== Gallus gallus Alpha-L-fucosidase (FUCA2) [E1BS94] ==

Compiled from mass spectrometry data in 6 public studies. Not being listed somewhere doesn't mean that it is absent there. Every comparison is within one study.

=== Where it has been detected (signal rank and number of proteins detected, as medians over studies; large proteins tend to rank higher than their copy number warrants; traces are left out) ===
- liver: rank 1100 of 5300 (1 study)
- bursa of Fabricius (Gallus gallus with Reticuloendotheliosis virus): rank 2200 of 5600 (1 study)
- midbrain: rank 3400 of 5800 (1 study)
- brain: rank 4300 of 6300 (1 study)

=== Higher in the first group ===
- chondrogenic micromass cultures from chicken embryonic limb bud chondroprogenitor cells | day 15 vs day 1 of chondrogenic culture | 3.4-fold (n=3)
- chondrogenic micromass cultures from chicken embryonic limb bud chondroprogenitor cells | day 6 vs day 1 of chondrogenic culture | 2-fold (n=3)

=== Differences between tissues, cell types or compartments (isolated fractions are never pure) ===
- Gallus gallus embryo cells | migrasomes (collagen) vs cell body | 2.8-fold higher (n=3)
- Gallus gallus embryo cells | migrasomes (trypsin) vs cell body | 2.7-fold higher (n=2)